== Felis catus IDH3B (Isocitrate dehydrogenase) ==

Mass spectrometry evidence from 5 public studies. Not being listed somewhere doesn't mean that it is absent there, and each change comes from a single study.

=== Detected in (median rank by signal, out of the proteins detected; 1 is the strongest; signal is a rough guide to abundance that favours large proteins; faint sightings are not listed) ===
- brain — #160 of 1300 (1 study)
- oocytes — #390 of 3200 (1 study)
- heart — #190 of 530 (1 study)
- renal medulla — #540 of 2400 (1 study)
- skeletal muscle — #730 of 2100 (1 study)
- renal cortex — #880 of 2600 (1 study)